Mus musculus F6SVV1 – Protein Gm9493

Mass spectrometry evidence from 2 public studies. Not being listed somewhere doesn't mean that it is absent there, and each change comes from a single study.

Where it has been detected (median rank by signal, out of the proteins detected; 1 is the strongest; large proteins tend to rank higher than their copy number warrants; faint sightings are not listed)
- MH22a cells — no. 650 of 6300 (1 study)

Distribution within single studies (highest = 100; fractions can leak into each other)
- liver 100, kidney 62, brain 37

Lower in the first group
- tirapazamine-resistant subline (kept in 5 µM tirapazamine) vs parental line, in mouse MH22a hepatoma cells: 1.3-fold (n=3)

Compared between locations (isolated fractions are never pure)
- kidney vs brain, in Mus musculus: 1.7-fold higher (n=2)
- liver vs brain, in Mus musculus: 2.7-fold higher (n=2)